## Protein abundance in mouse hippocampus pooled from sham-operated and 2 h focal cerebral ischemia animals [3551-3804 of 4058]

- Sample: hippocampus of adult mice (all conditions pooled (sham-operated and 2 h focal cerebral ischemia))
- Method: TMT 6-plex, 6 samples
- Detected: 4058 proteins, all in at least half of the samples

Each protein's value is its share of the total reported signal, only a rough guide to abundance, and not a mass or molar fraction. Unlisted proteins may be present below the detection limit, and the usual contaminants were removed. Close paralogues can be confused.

Rank,Gene,Protein,Amount (ppm)
3551,Tmem121b,Transmembrane protein 121B,16
3552,Fam169a,Soluble lamin-associated protein of 75 kDa,16
3553,Phf5a,PHD finger-like domain-containing protein 5A,16
3554,Csmd3,CUB and sushi domain-containing protein 3,16
3555,Pcid2,PCI domain-containing protein 2,16
3556,Wdr11,WD repeat-containing protein 11,16
3557,Vps37c,Vacuolar protein sorting-associated protein 37C,16
3558,Kpna4,Importin subunit alpha-3,16
3559,Gria4,Glutamate receptor 4,16
3560,Tp53rkb,EKC/KEOPS complex subunit Tp53rkb,16
3561,Ss18l1,Calcium-responsive transactivator,16
3562,Ssr1,Translocon-associated protein subunit alpha,16
3563,Ipo11,Importin-11,16
3564,Osbpl6,Oxysterol-binding protein-related protein 6,16
3565,D17h6s53e,Uncharacterized protein C6orf47 homolog,16
3566,Rabepk,Rab9 effector protein with kelch motifs,16
3567,Dner,Delta and Notch-like epidermal growth factor-related receptor,16
3568,Dguok,"Deoxyguanosine kinase, mitochondrial",16
3569,Sdf2,Stromal cell-derived factor 2,16
3570,Herc4,Probable E3 ubiquitin-protein ligase HERC4,16
3571,Gsdme,Gasdermin-E,16
3572,Mdga2,MAM domain-containing glycosylphosphatidylinositol anchor protein 2,16
3573,Gprasp1,G-protein coupled receptor-associated sorting protein 1,16
3574,Dcaf6,DDB1- and CUL4-associated factor 6,16
3575,Snx30,Sorting nexin-30,16
3576,Timmdc1,"Complex I assembly factor TIMMDC1, mitochondrial",16
3577,Tomm40l,Mitochondrial import receptor subunit TOM40B,15
3578,Bola1,BolA-like protein 1,15
3579,Fibp,Acidic fibroblast growth factor intracellular-binding protein,15
3580,Kcna2,Potassium voltage-gated channel subfamily A member 2,15
3581,Stx18,Syntaxin-18,15
3582,Spire1,Protein spire homolog 1,15
3583,Pik3ca,"Phosphatidylinositol 4,5-bisphosphate 3-kinase catalytic subunit alpha isoform",15
3584,Sh2d5,SH2 domain-containing protein 5,15
3585,Fga,Fibrinogen alpha chain,15
3586,Gmds,"GDP-mannose 4,6 dehydratase",15
3587,Eml2,Echinoderm microtubule-associated protein-like 2,15
3588,Ptbp3,Polypyrimidine tract-binding protein 3,15
3589,Stx5,Syntaxin-5,15
3590,Meak7,MTOR-associated protein MEAK7,15
3591,Isyna1,Inositol-3-phosphate synthase 1,15
3592,Hecw2,E3 ubiquitin-protein ligase HECW2,15
3593,Bbln,Bublin coiled-coil protein,15
3594,Fgf1,Fibroblast growth factor 1,15
3595,Clic1,Chloride intracellular channel protein 1,15
3596,Coq8a,"Atypical kinase COQ8A, mitochondrial",15
3597,Als2,Alsin,15
3598,Myo1c,Unconventional myosin-Ic,15
3599,Dgkq,Diacylglycerol kinase theta,15
3600,Rbm22,Pre-mRNA-splicing factor RBM22,15
3601,Rab22a,Ras-related protein Rab-22A,15
3602,Dkk3,Dickkopf-related protein 3,15
3603,Nars2,Asparaginyl-tRNA synthetase,15
3604,Mta2,Metastasis-associated protein MTA2,15
3605,Ndufaf3,NADH dehydrogenase [ubiquinone] 1 alpha subcomplex assembly factor 3,15
3606,S100a9,Protein S100-A9,14
3607,Mrpl47,Large ribosomal subunit protein uL29m,14
3608,Pnpla6/Pnpla7,Patatin-like phospholipase domain-containing protein 6,14
3609,Plin4,Perilipin-4,14
3610,Nup160,Nuclear pore complex protein Nup160,14
3611,Otulin,Ubiquitin thioesterase otulin,14
3612,Lyplal1,Lysophospholipase-like protein 1,14
3613,Cfdp1,Craniofacial development protein 1,14
3614,F8a1,40-kDa huntingtin-associated protein,14
3615,Nasp,Nuclear autoantigenic sperm protein,14
3616,Krt8,"Keratin, type II cytoskeletal 8",14
3617,Ube2g1,Ubiquitin-conjugating enzyme E2 G1,14
3618,Agpat5,1-acyl-sn-glycerol-3-phosphate acyltransferase epsilon,14
3619,Naga,Alpha-N-acetylgalactosaminidase,14
3620,Hspbp1,Hsp70-binding protein 1,14
3621,Ptrh2,"Peptidyl-tRNA hydrolase 2, mitochondrial",14
3622,Drap1,Dr1-associated corepressor,14
3623,Ctif,CBP80/20-dependent translation initiation factor,14
3624,Mvk,Mevalonate kinase,14
3625,Trappc11,Trafficking protein particle complex subunit 11,14
3626,Pfkfb2,"6-phosphofructo-2-kinase/fructose-2,6-bisphosphatase 2",14
3627,Cpeb3,Cytoplasmic polyadenylation element-binding protein 3,14
3628,Psme2,Proteasome activator complex subunit 2,14
3629,Plscr3,Phospholipid scramblase 3,14
3630,Ngly1,Peptide-N(4)-(N-acetyl-beta-glucosaminyl)asparagine amidase,14
3631,Rdh11,Retinol dehydrogenase 11,14
3632,Crot,Peroxisomal carnitine O-octanoyltransferase,14
3633,Poldip2,Polymerase delta-interacting protein 2,14
3634,Ndufaf5,"Arginine-hydroxylase NDUFAF5, mitochondrial",14
3635,Plbd2,Putative phospholipase B-like 2,14
3636,Npl,N-acetylneuraminate lyase,14
3637,Svop,Synaptic vesicle 2-related protein,14
3638,Ubl5,Ubiquitin-like protein 5,14
3639,GOLGA7B,Golgin subfamily A member 7B,14
3640,Igbp1,Immunoglobulin-binding protein 1,14
3641,Msh2,DNA mismatch repair protein Msh2,14
3642,Itga6,Integrin alpha-6,14
3643,Camlg,Guided entry of tail-anchored proteins factor CAMLG,14
3644,Mug1/Mug2,Murinoglobulin-1,14
3645,Nr2f2/Nr2f1,COUP transcription factor 2,14
3646,Mia3,Transport and Golgi organization protein 1 homolog,14
3647,Nubpl,Iron-sulfur cluster transfer protein NUBPL,14
3648,Folh1,Glutamate carboxypeptidase 2,14
3649,Nup35,Nucleoporin NUP35,14
3650,Tusc2,Tumor suppressor candidate 2,14
3651,Nos1ap,Carboxyl-terminal PDZ ligand of neuronal nitric oxide synthase protein,13
3652,Ppp4c,Serine/threonine-protein phosphatase 4 catalytic subunit,13
3653,Znf428,Zinc finger protein 428,13
3654,Sipa1l2,Signal-induced proliferation-associated 1-like protein 2,13
3655,Cog5,Conserved oligomeric Golgi complex subunit 5,13
3656,Fxyd6,FXYD domain-containing ion transport regulator 6,13
3657,Ntmt1,N-terminal Xaa-Pro-Lys N-methyltransferase 1,13
3658,Mmgt1,ER membrane protein complex subunit 5,13
3659,Trappc2,Trafficking protein particle complex subunit 2,13
3660,Sec11a,Signal peptidase complex catalytic subunit SEC11A,13
3661,S100a11,Protein S100-A11,13
3662,Brox,BRO1 domain-containing protein BROX,13
3663,Apba1,Amyloid-beta A4 precursor protein-binding family A member 1,13
3664,Snx16,Sorting nexin-16,13
3665,Lrfn1,Leucine-rich repeat and fibronectin type III domain-containing protein 1,13
3666,Lamtor1,Ragulator complex protein LAMTOR1,13
3667,Ntng2,Netrin-G2,13
3668,Mrps30,Large ribosomal subunit protein mL65,13
3669,Vamp3,Vesicle-associated membrane protein 3,13
3670,Sec14l1,SEC14-like protein 1,13
3671,Bcl11a,BCL11 transcription factor A,13
3672,Cdc16,Cell division cycle protein 16 homolog,13
3673,Akap8l,A-kinase anchor protein 8-like,13
3674,Mrps31,Small ribosomal subunit protein mS31,13
3675,Mrps28,Small ribosomal subunit protein bS1m,13
3676,Scrn2,Secernin-2,13
3677,Ppp1r16b,Protein phosphatase 1 regulatory inhibitor subunit 16B,13
3678,Npc2,NPC intracellular cholesterol transporter 2,13
3679,Adissp,Adipose-secreted signaling protein,13
3680,Fnbp1l,Formin-binding protein 1-like,13
3681,Fibcd1,Fibrinogen C domain-containing protein 1,13
3682,Cnnm1,Metal transporter CNNM1,13
3683,Slc43a2,Large neutral amino acids transporter small subunit 4,12
3684,Aarsd1,Alanyl-tRNA editing protein Aarsd1,12
3685,Lgmn,Legumain,12
3686,Fut8,"Alpha-(1,6)-fucosyltransferase",12
3687,Tbc1d13,TBC1 domain family member 13,12
3688,Gopc,Golgi-associated PDZ and coiled-coil motif-containing protein,12
3689,Pip4p2,"Type 2 phosphatidylinositol 4,5-bisphosphate 4-phosphatase",12
3690,Phkb,Phosphorylase b kinase regulatory subunit beta,12
3691,Rab36,Ras-related protein Rab-36,12
3692,Efnb2,Ephrin-B2,12
3693,Hace1,E3 ubiquitin-protein ligase HACE1,12
3694,Rnf150,RING finger protein 150,12
3695,Pigu,GPI-anchor transamidase component PIGU,12
3696,Apip,Methylthioribulose-1-phosphate dehydratase,12
3697,Nid2,Nidogen-2,12
3698,Hax1,HCLS1-associated protein X-1,12
3699,Rprd1b,Regulation of nuclear pre-mRNA domain-containing protein 1B,12
3700,Slit3,Slit homolog 3 protein,12
3701,Dpm3,Dolichol-phosphate mannosyltransferase subunit 3,12
3702,Fhip2a,FHF complex subunit HOOK interacting protein 2A,12
3703,Trappc13,Trafficking protein particle complex subunit 13,12
3704,Rab4a,Ras-related protein Rab-4A,12
3705,Aldob,Fructose-bisphosphate aldolase B,12
3706,Dnajb14,DnaJ homolog subfamily B member 14,12
3707,Matn4,Matrilin-4,12
3708,Ppp3cc,Serine/threonine-protein phosphatase 2B catalytic subunit gamma isoform,12
3709,Cbx1,Chromobox protein homolog 1,12
3710,Ccn3,CCN family member 3,12
3711,Etnppl,Ethanolamine-phosphate phospho-lyase,12
3712,Tor1a,Torsin-1A,12
3713,Tor1aip1,Torsin-1A-interacting protein 1,12
3714,Tnrc6b,Trinucleotide repeat-containing gene 6B protein,12
3715,Snapin,SNARE-associated protein Snapin,12
3716,Cast,Calpastatin,12
3717,Prkag1,5'-AMP-activated protein kinase subunit gamma-1,12
3718,Wwox,WW domain-containing oxidoreductase,12
3719,Pcsk2,Neuroendocrine convertase 2,12
3720,Sardh,"Sarcosine dehydrogenase, mitochondrial",11
3721,Prpf38b,Pre-mRNA-splicing factor 38B,11
3722,Csnk1d,Casein kinase I isoform delta,11
3723,Usp8,Ubiquitin carboxyl-terminal hydrolase 8,11
3724,Nsdhl,"Sterol-4-alpha-carboxylate 3-dehydrogenase, decarboxylating",11
3725,Ybx1,Y-box-binding protein 1,11
3726,Gse1,Genetic suppressor element 1,11
3727,Nrip2,Nuclear receptor-interacting protein 2,11
3728,mt-Nd2,NADH-ubiquinone oxidoreductase chain 2,11
3729,Matk,Megakaryocyte-associated tyrosine-protein kinase,11
3730,Ccz1,Vacuolar fusion protein CCZ1 homolog,11
3731,Lclat1,Lysocardiolipin acyltransferase 1,11
3732,Plekhg5,Pleckstrin homology domain-containing family G member 5,11
3733,Mrpl45,Large ribosomal subunit protein mL45,11
3734,Ptpre,Receptor-type tyrosine-protein phosphatase epsilon,11
3735,Napepld,N-acyl-phosphatidylethanolamine-hydrolyzing phospholipase D,11
3736,Cdh9,Cadherin-9,11
3737,Ttll12,Tubulin--tyrosine ligase-like protein 12,11
3738,Atrx,Transcriptional regulator ATRX,11
3739,Jcad,Junctional cadherin 5-associated protein,11
3740,Stk11,Serine/threonine-protein kinase STK11,11
3741,Galc,Galactocerebrosidase,11
3742,Snx18,Sorting nexin-18,11
3743,Bpgm,Bisphosphoglycerate mutase,11
3744,Gabrb2,Gamma-aminobutyric acid receptor subunit beta-2,11
3745,Usp12,Ubiquitin carboxyl-terminal hydrolase 12,11
3746,Nxf1,Nuclear RNA export factor 1,11
3747,Thbs4,Thrombospondin-4,11
3748,Kcnab1,Voltage-gated potassium channel subunit beta-1,11
3749,Mpdz,Multiple PDZ domain protein,11
3750,Acy1,Aminoacylase-1,11
3751,Vwa1,von Willebrand factor A domain-containing protein 1,11
3752,Rbbp5,Retinoblastoma-binding protein 5,11
3753,Ttr,Transthyretin,11
3754,Pigt,GPI-anchor transamidase component PIGT,11
3755,Arhgef10,Rho guanine nucleotide exchange factor 10,11
3756,Dsp,Desmoplakin,11
3757,Abl1,Tyrosine-protein kinase ABL1,11
3758,Ca3,Carbonic anhydrase 3,11
3759,Sf3b5,Splicing factor 3B subunit 5,11
3760,Elp2,Elongator complex protein 2,11
3761,Commd8,COMM domain-containing protein 8,11
3762,Trmt112,Multifunctional methyltransferase subunit TRM112-like protein,11
3763,Eny2,Transcription and mRNA export factor ENY2,10
3764,Timm10b,Mitochondrial import inner membrane translocase subunit Tim10 B,10
3765,Suox,"Sulfite oxidase, mitochondrial",10
3766,Wdr45b,WD repeat domain phosphoinositide-interacting protein 3,10
3767,Dtymk,Thymidylate kinase,10
3768,Vti1a,Vesicle transport through interaction with t-SNAREs homolog 1A,10
3769,Nlgn4l,Neuroligin 4-like,10
3770,Ephb3,Ephrin type-B receptor 3,10
3771,Son,Protein SON,10
3772,Timm23,Mitochondrial import inner membrane translocase subunit Tim23,10
3773,Bnip3,BCL2/adenovirus E1B 19 kDa protein-interacting protein 3,10
3774,Ostf1,Osteoclast-stimulating factor 1,10
3775,Mybbp1a,Myb-binding protein 1A,10
3776,Spcs3,Signal peptidase complex subunit 3,10
3777,Dcun1d3,DCN1-like protein 3,10
3778,Coa6,Cytochrome c oxidase assembly factor 6 homolog,10
3779,Palmd,Palmdelphin,10
3780,Galnt2,Polypeptide N-acetylgalactosaminyltransferase 2,10
3781,Wdr54,WD repeat-containing protein 54,10
3782,Myl6b,Myosin light chain 6B,10
3783,Tbk1,Serine/threonine-protein kinase TBK1,10
3784,Prkcz,Protein kinase C zeta type,10
3785,Gcat,"2-amino-3-ketobutyrate coenzyme A ligase, mitochondrial",10
3786,Thyn1,Thymocyte nuclear protein 1,9.9
3787,Plxdc2,Plexin domain-containing protein 2,9.9
3788,Anxa4,Annexin A4,9.9
3789,Poldip3,Polymerase delta-interacting protein 3,9.9
3790,Rnps1,RNA-binding protein with serine-rich domain 1,9.8
3791,Pja2,E3 ubiquitin-protein ligase Praja-2,9.8
3792,Necab1,N-terminal EF-hand calcium-binding protein 1,9.8
3793,Uap1,UDP-N-acetylhexosamine pyrophosphorylase,9.8
3794,Zbtb18,Zinc finger and BTB domain-containing protein 18,9.7
3795,Zpr1,Zinc finger protein ZPR1,9.7
3796,Nlgn1,Neuroligin-1,9.7
3797,Ssr3,Translocon-associated protein subunit gamma,9.7
3798,Plcb3,"1-phosphatidylinositol 4,5-bisphosphate phosphodiesterase beta-3",9.6
3799,Pikfyve,1-phosphatidylinositol 3-phosphate 5-kinase,9.6
3800,Mrpl39,Large ribosomal subunit protein mL39,9.6
3801,Mindy1,Ubiquitin carboxyl-terminal hydrolase MINDY-1,9.6
3802,Faim,Fas apoptotic inhibitory molecule 1,9.6
3803,Nub1,NEDD8 ultimate buster 1,9.6
3804,Zmpste24,CAAX prenyl protease 1 homolog,9.5